== XP_013833946.2 alpha-adducin, Sus scrofa ==

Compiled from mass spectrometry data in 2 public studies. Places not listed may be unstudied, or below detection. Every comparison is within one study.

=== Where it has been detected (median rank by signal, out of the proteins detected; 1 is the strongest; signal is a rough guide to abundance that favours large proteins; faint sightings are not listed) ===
• heart	#890 of 1700 (1 study)
• muscle satellite cells	#1200 of 2700 (1 study)

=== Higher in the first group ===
• differentiated vs proliferating, DMD [satellite cells isolated from skeletal muscle of 3-day-old pigs and expanded in culture]: 1.7× (n=4)